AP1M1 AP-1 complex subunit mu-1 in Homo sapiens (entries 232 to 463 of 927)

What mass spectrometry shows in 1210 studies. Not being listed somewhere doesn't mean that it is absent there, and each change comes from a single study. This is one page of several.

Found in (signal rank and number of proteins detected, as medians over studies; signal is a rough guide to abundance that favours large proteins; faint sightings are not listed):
* MFM223 and MDA-MB-231 cells; #1400 of 6900 (1 study)
* HMC3 cells; #1500 of 8100 (2 studies, 880 to 2100)
* NALM-6 cells; #1500 of 8100 (1 study)
* kidney tubulointerstitium; #1400 of 6800 (1 study)
* MDA-MB-231 cells; #1100 of 4500 (37 studies, middle half 920 to 1300)
* substantia nigra; #1200 of 5000 (2 studies, 870 to 1500)
* SH-SY5Y cells; #1400 of 7500 (13 studies, middle half 1200 to 1600)
* glioblastoma cells; #1300 of 6400 (5 studies, 1200 to 1600)
* myoblasts (Homo sapiens with Zika virus); #960 of 3300 (1 study)
* dermal lymphatic endothelial cells; #1100 of 4600 (1 study)
* AML blasts; #1300 of 5800 (2 studies, 1100 to 1400)
* NCI-H23 cells; #1200 of 5400 (2 studies, 1200 to 1300)
* SW480 cells; #1400 of 6700 (8 studies, middle half 1300 to 1800)
* Jurkat cells; #1300 of 6300 (16 studies, middle half 1100 to 1500)
* dermal fibroblasts; #1300 of 5700 (9 studies, middle half 910 to 1400)
* 3D bone model; #970 of 3300 (1 study)
* thrombus; #710 of 1800 (2 studies, 380 to 1000)
* U-87 MG cells; #1200 of 5200 (4 studies, 950 to 1400)
* OPM-2 cells; #1500 of 8100 (1 study)
* LP-1 cells; #1500 of 8100 (1 study)
* liver spheroids; #1300 of 5900 (1 study)
* EOL-1 cells; #1300 of 5900 (1 study)
* SW620 cells; #1200 of 5000 (6 studies, 940 to 1500)
* BxPC-3 cells; #980 of 3400 (2 studies)
* ML-2 cells; #1300 of 5800 (1 study)
* SD-1 cells; #1300 of 5700 (1 study)
* HAP1 cells; #1400 of 7000 (10 studies, middle half 1300 to 1700)
* A375R cells; #1300 of 5600 (1 study)
* macrophages; #1000 of 3600 (2 studies, 950 to 1100)
* double-positive cells; #1300 of 5800 (1 study)
* monocyte-derived macrophages; #1100 of 4300 (9 studies, middle half 740 to 1200)
* cultured breast cell line; #1400 of 6900 (1 study)
* iPSC-derived podocytes; #990 of 3400 (1 study)
* granulosa cells; #1100 of 4000 (4 studies, 560 to 1300)
* A2780 cells; #1500 of 7300 (3 studies, 1100 to 2500)
* SET-2 cells; #1300 of 5900 (1 study)
* A549 cells (Homo sapiens with Influenza B virus); #1300 of 5300 (1 study)
* HFFF2 cells (Homo sapiens with Human betaherpesvirus 5); #1400 of 6800 (1 study)
* T cells; #1100 of 3900 (6 studies, 860 to 1300)
* frontal cortex; #1000 of 3700 (5 studies, 810 to 1600)
* UPMD2 cells; #970 of 3200 (1 study)
* ventricular zone; #870 of 2600 (1 study)
* U2OS cells; #1300 of 5400 (17 studies, middle half 1000 to 1400)
* UT-7 cells; #1300 of 5900 (1 study)
* D283 Med cells; #1700 of 9600 (1 study)
* 92-1 cells; #940 of 2900 (1 study)
* SK-N-BE(2) cells; #1400 of 6600 (2 studies, 1100 to 1700)
* pancreatic neuroendocrine neoplasm; #1500 of 7000 (1 study)
* HEK293 cells; #1300 of 6000 (47 studies, middle half 1100 to 1600)
* A549 cells; #1400 of 6400 (25 studies, middle half 1000 to 1600)
* patient-derived tumoroids; #1400 of 6600 (1 study)
* neurons; #1300 of 5800 (1 study)
* HFE145 cells; #860 of 2400 (1 study)
* meibomian gland carcinoma cells; #1100 of 3800 (1 study)
* Caco-2 cells (Homo sapiens with Severe acute respiratory syndrome coronavirus 2); #1300 of 5100 (4 studies, 1100 to 1900)
* retinal pigment epithelium; #1500 of 7100 (1 study)
* skin mast cells; #950 of 2900 (1 study)
* NB4 cells; #1200 of 4900 (2 studies, 1000 to 1400)
* cerebral organoids; #1400 of 6100 (7 studies, 610 to 2700)
* cerebellum; #1100 of 3700 (5 studies, 890 to 2000)
* HMEC-1 cells; #1000 of 3300 (1 study)
* liver metastasis; #1500 of 7000 (1 study)
* RS4;11 cells; #1400 of 5800 (1 study)
* articular chondrocytes; #1500 of 7200 (1 study)
* kidney cortex; #1200 of 4600 (2 studies, 1100 to 1300)
* AC16 cells (Homo sapiens with Severe acute respiratory syndrome coronavirus 2); #1200 of 4400 (1 study)
* induced hepatocytes; #1400 of 5900 (1 study)
* neural stem cells; #1600 of 8400 (2 studies, 1300 to 2000)
* LGG275 astrocytoma cells; #1300 of 5300 (1 study)
* iPSC-derived astrocytes; #1500 of 6800 (4 studies, 1200 to 2300)
* HEK293T cells; #1300 of 5400 (43 studies, middle half 1100 to 1700)
* A1847 cells; #1200 of 4400 (1 study)
* colorectal tumor; #1600 of 8000 (2 studies, 1300 to 1900)
* OECM-1 cells; #1500 of 6700 (1 study)
* Huh7 cells (Homo sapiens with Severe acute respiratory syndrome coronavirus 2); #1400 of 5900 (2 studies)
* DKFZ-BT40 cells; #1400 of 5600 (1 study)
* CD8+ T cell clones; #970 of 2800 (1 study)
* Ramos cells; #1400 of 5500 (4 studies, 870 to 1500)
* A549 cells (Homo sapiens with Severe acute respiratory syndrome coronavirus 2); #1200 of 4100 (4 studies, 750 to 1700)
* ERα-CALUX cells; #1300 of 4700 (1 study)
* primary hepatocytes; #1300 of 5400 (2 studies, 1100 to 1500)
* KG-1 cells; #1400 of 6000 (1 study)
* pancreatic stellate cells; #1200 of 4200 (1 study)
* RPTEC/TERT1 cells; #1100 of 3300 (2 studies, 1000 to 1100)
* glioblastoma tumor; #1000 of 3100 (1 study)
* SIG-M5 cells; #1400 of 5800 (1 study)
* Panc-1 cells; #1400 of 5900 (7 studies, 920 to 2100)
* EA.hy926 cells; #1600 of 7900 (2 studies, 1500 to 1800)
* cartilage chondrocytes; #1000 of 3100 (1 study)
* peripheral blood leukemia cells; #1400 of 5600 (3 studies, 1200 to 1400)
* A549-ACE2 cells (Homo sapiens with Severe acute respiratory syndrome coronavirus 2); #1400 of 5700 (3 studies, 1300 to 1700)
* RCC4 cells; #1500 of 6300 (1 study)
* skull bone marrow; #1200 of 4300 (1 study)
* LNCaP cells; #1500 of 6300 (5 studies, 1400 to 2000)
* A549-ACE2 cells (Homo sapiens with Severe acute respiratory syndrome-related coronavirus); #1400 of 5700 (1 study)
* CD4+CCR6+ T cells; #1300 of 5000 (1 study)
* T-ALL cells; #1600 of 7500 (1 study)
* myoblasts; #970 of 2700 (2 studies, 950 to 1000)
* A-498 cells; #1400 of 5300 (2 studies, 1300 to 1400)
* BT12 cells; #920 of 2400 (1 study)
* myotubes; #1100 of 3500 (2 studies, 880 to 1400)
* 293T cells; #1400 of 5400 (2 studies, 1300 to 1400)
* A431 cells; #1700 of 8000 (2 studies, 1500 to 1900)
* BJ fibroblasts; #950 of 2500 (1 study)
* peripheral blood AML blasts; #1400 of 5500 (1 study)
* VL-17A cells; #1500 of 6100 (1 study)
* proximal tubular epithelial cells; #1500 of 6400 (1 study)
* glomerulus; #1000 of 2700 (2 studies, 990 to 1000)
* MM.1S cells; #1400 of 5600 (8 studies, middle half 1200 to 1500)
* monocytes; #1000 of 2900 (4 studies, 700 to 2000)
* umbilical vein endothelial cells; #1400 of 5600 (4 studies, 770 to 1700)
* middle temporal gyrus; #1100 of 3200 (1 study)
* A549-ACE2 cells; #1400 of 5700 (3 studies, 1300 to 1600)
* OCI-AML3 cells; #1300 of 4300 (3 studies, 1200 to 1400)
* DKFZ-BT66 cells; #1500 of 5700 (1 study)
* occipital artery; #1200 of 4200 (1 study)
* naive T cells; #1400 of 5400 (1 study)
* sperm; #1400 of 5000 (4 studies, 1300 to 1900)
* H460 cells; #1300 of 4800 (2 studies, 1300 to 1400)
* adipose tissue mast cells; #1100 of 3000 (1 study)
* HT-29 cells; #1800 of 8300 (4 studies, 750 to 2800)
* cardiac fibroblasts; #1100 of 3200 (2 studies)
* A549 cells (Homo sapiens with Influenza A virus); #1600 of 7100 (4 studies, 920 to 2000)
* sensorimotor cortex; #1100 of 3200 (1 study)
* RPMI-8226 cells; #1500 of 6200 (2 studies, 1300 to 1800)
* pancreatic tumor; #1700 of 7600 (3 studies, 1600 to 1800)
* myospheres; #980 of 2500 (1 study)
* Hs 578T cells; #1500 of 5600 (2 studies, 1400 to 1600)
* pancreatic cancer cells; #1600 of 6300 (3 studies, 1000 to 2100)
* KM12SM cells; #1600 of 6700 (1 study)
* H4 neuroglioma cells; #1200 of 3500 (1 study)
* K562 cells; #1500 of 6000 (22 studies, middle half 1400 to 1900)
* HFFF-TERT fibroblasts; #1600 of 6900 (2 studies, 1300 to 2000)
* naive B cells; #1100 of 3300 (2 studies, 1000 to 1200)
* 143B cells; #1300 of 4500 (1 study)
* pluripotent stem cells; #1500 of 5600 (1 study)
* coronary artery endothelial cells; #1400 of 4700 (3 studies, 910 to 2100)
* Calu-3 cells (Homo sapiens with Severe acute respiratory syndrome coronavirus 2); #1700 of 7400 (4 studies, 1400 to 2300)
* LN-229 cells; #1100 of 2900 (1 study)
* OCI-AML2 cells; #1500 of 5200 (2 studies)
* pericytes (Homo sapiens with Human immunodeficiency virus 1 with Severe acute respiratory syndrome coronavirus 2); #1600 of 6500 (1 study)
* HEL92.1.7 cells; #1500 of 5800 (1 study)
* KM12C cells; #1700 of 6800 (1 study)
* HFF-1 cells; #1400 of 4700 (4 studies, 970 to 1600)
* SK-HEP-1 cells; #1200 of 3600 (1 study)
* paraganglioma; #1200 of 3500 (1 study)
* activated CD4+ T cells; #1200 of 3400 (1 study)
* metastatic pancreatic ductal adenocarcinoma tumor; #1700 of 7000 (1 study)
* MO3.13 cells; #1100 of 3200 (1 study)
* intestinal organoid monolayers (Homo sapiens with microbial community); #1600 of 6300 (1 study)
* HEK293A cells; #1300 of 4400 (1 study)
* skin fibroblasts; #1300 of 4100 (9 studies, middle half 1100 to 1500)
* hippocampus; #1300 of 4100 (4 studies, 65 to 1600)
* HFFF-TERT fibroblasts (Homo sapiens with Vaccinia virus); #1700 of 6900 (2 studies, 1500 to 1900)
* midbrain organoids; #1400 of 4400 (2 studies, 720 to 2000)
* ovarian tumor; #1800 of 7300 (3 studies, 1600 to 2000)
* valve interstitial cells; #1800 of 7600 (1 study)
* hepatocytes; #1200 of 3500 (7 studies, 1200 to 1700)
* subcutaneous adipose tissue; #1400 of 4800 (2 studies, 550 to 2300)
* adipocytes; #1300 of 3700 (2 studies, 730 to 1800)
* fibroblasts (Homo sapiens with Human betaherpesvirus 5); #1700 of 6900 (1 study)
* T47D cells; #1400 of 4800 (7 studies, 880 to 2300)
* HaCaT cells; #1800 of 7100 (4 studies, 1400 to 2000)
* H1688 cells; #970 of 2200 (1 study)
* liver; #1400 of 4700 (19 studies, middle half 1300 to 1500)
* HFFF2 cells; #1700 of 6700 (1 study)
* U937 cells; #1500 of 5400 (6 studies, 1400 to 1700)
* MOLM-13 cells; #1500 of 4800 (4 studies, 700 to 2300)
* skeletal muscle myotubes; #1200 of 3400 (2 studies, 1100 to 1300)
* OV231 cells; #1800 of 7200 (1 study)
* dentate gyrus; #1500 of 4900 (1 study)
* bile duct; #1400 of 4600 (1 study)
* MEG-01 cells; #1800 of 7300 (2 studies, 1400 to 2200)
* pancreatic duct-like organoids; #1500 of 5200 (2 studies, 930 to 2100)
* tumor pericytes; #1600 of 5600 (1 study)
* exocrine pancreas; #1600 of 5800 (2 studies, 1500 to 1700)
* synovial fibroblasts; #1600 of 6000 (1 study)
* HBEC3-KT cells; #1400 of 4600 (1 study)
* SW1710 cells; #1100 of 2500 (1 study)
* carotid artery; #980 of 2200 (1 study)
* SK-N-BE(2) cells (Homo sapiens with Human alphaherpesvirus 3); #1600 of 5600 (1 study)
* WaGa cells (Homo sapiens with Merkel cell polyomavirus); #1400 of 4200 (1 study)
* pericytes (Homo sapiens with Severe acute respiratory syndrome coronavirus 2); #1700 of 6500 (1 study)
* PC-3 and PC-3M cells; #1100 of 2600 (1 study)
* olfactory neuroepithelial cells; #1200 of 2900 (1 study)
* BE(2)-C cells; #1600 of 5400 (2 studies, 1500 to 1700)
* RD cells (Homo sapiens with Enterovirus A71); #1100 of 2600 (1 study)
* dorsolateral prefrontal cortex; #1100 of 2800 (1 study)
* iPSC-derived midbrain progenitor cells; #1700 of 6700 (1 study)
* UMRC-2 cells; #1000 of 2400 (1 study)
* parietal cortex; #1300 of 3700 (1 study)
* stem cell-derived cerebral organoids; #1600 of 5600 (1 study)
* VCaP cells; #1800 of 7100 (1 study)
* fibroblasts (Homo sapiens with Murine respirovirus); #1800 of 7300 (1 study)
* MCF10A cells; #1400 of 4500 (10 studies, middle half 1300 to 1600)
* QH cells; #1300 of 3500 (1 study)
* SK-OV-3 cells; #1500 of 4800 (3 studies, 900 to 1900)
* Panc 10.05 cells; #1600 of 5500 (1 study)
* bronchial epithelial cells (Homo sapiens with Severe acute respiratory syndrome coronavirus 2); #1600 of 5400 (1 study)
* blood; #1300 of 3400 (1 study)
* cervical squamous cell carcinoma cells; #1700 of 6300 (1 study)
* bronchial epithelial cells (Homo sapiens with Severe acute respiratory syndrome-related coronavirus); #1600 of 5400 (1 study)
* peripheral blood leukocytes; #1400 of 4100 (1 study)
* differentiated neurons; #1200 of 3200 (1 study)
* thoracic aorta; #1800 of 6800 (1 study)
* induced regulatory T cells; #1300 of 3500 (1 study)
* lung; #1500 of 4700 (7 studies, 1100 to 1600)
* brainstem; #1400 of 4000 (1 study)
* temporal lobe; #1300 of 3800 (1 study)
* lung tumor; #1500 of 4700 (5 studies, 960 to 2400)
* diffuse intrinsic pontine glioma cells; #1300 of 3300 (1 study)
* THP-1 cells (Homo sapiens with Semliki Forest virus); #1500 of 4900 (1 study)
* N/TERT keratinocytes; #1500 of 4700 (1 study)
* Mono-Mac-6 cells; #1700 of 6000 (1 study)
* SCC13 cells; #1500 of 4400 (1 study)
* SNU-C5 cells (Homo sapiens with Escherichia coli); #2100 of 9100 (1 study)
* induced pluripotent stem cells; #1900 of 7700 (15 studies, middle half 1800 to 2200)
* Capan-2 cells; #1300 of 3600 (2 studies, 1200 to 1500)
* RD cells; #2000 of 7700 (2 studies, 1600 to 2300)
* craniopharyngioma; #1300 of 3600 (1 study)
* NT2-D1 cells; #1600 of 4800 (1 study)
* regulatory T cells; #1200 of 3100 (1 study)
* KG-1a cells; #1700 of 6000 (1 study)
* OMM2.5 cells; #1300 of 3400 (1 study)
* H1975 cells; #1200 of 3000 (1 study)
* MOLT-4 cells; #1700 of 5600 (2 studies, 1500 to 1900)
* LM3 cells; #1600 of 5300 (1 study)
* A549 cells (Homo sapiens with Human adenovirus C serotype 5); #1700 of 5600 (1 study)
* COR-L24 cells; #2100 of 8500 (1 study)
* HGEK-16 gingival keratinocytes; #1200 of 3100 (1 study)
* CHP-212 cells; #980 of 1900 (1 study)
* hepatocyte spheroids; #1300 of 3200 (3 studies, 1200 to 1400)